# ZK643.5 (Uncharacterized protein ZK643.5) in Caenorhabditis elegans

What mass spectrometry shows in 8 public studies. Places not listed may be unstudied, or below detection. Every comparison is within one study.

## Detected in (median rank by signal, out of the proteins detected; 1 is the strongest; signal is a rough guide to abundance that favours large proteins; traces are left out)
- whole organism: #2200 of 4200 (2 studies, 2100 to 2300)
- young adult: #2500 of 5200 (2 studies, 2000 to 3000)
- L4 larva: #3400 of 6000 (1 study)

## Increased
- insoluble protein aggregates from Caenorhabditis elegans; day 6 vs day 0, wild type: 5.7x (n=3)
- whole Caenorhabditis elegans worms; ufd-3 mutant vs wild type: 2.6x (n=3)

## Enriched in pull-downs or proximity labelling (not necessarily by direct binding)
- oligo(dT) pull-downs from young adult vhl-1(ok161) mutant Caenorhabditis elegans worms; UV-crosslinked vs non-crosslinked oligo(dT) capture, vhl-1(ok161) mutant: 11x (n=2)